Cupriavidus metallidurans gabD – Succinate-semialdehyde dehydrogenase

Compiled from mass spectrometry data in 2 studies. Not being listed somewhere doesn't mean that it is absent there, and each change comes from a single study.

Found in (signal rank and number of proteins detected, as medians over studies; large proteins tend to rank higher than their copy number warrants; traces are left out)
- cultured cells | no. 260 of 1900 (2 studies, 84 to 440)

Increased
- copper (5 days) vs untreated — Cupriavidus metallidurans CH34 cells in mineral water — 2-fold (n=3)
- copper ions (2 days) vs untreated — Cupriavidus metallidurans CH34 cells in mineral water — 4.8-fold (n=3)
- copper ions (3 days) vs untreated — Cupriavidus metallidurans CH34 cells in mineral water — 7.3-fold (n=3)
- copper ions (4 days) vs untreated — Cupriavidus metallidurans CH34 cells in mineral water — 5.8-fold (n=3)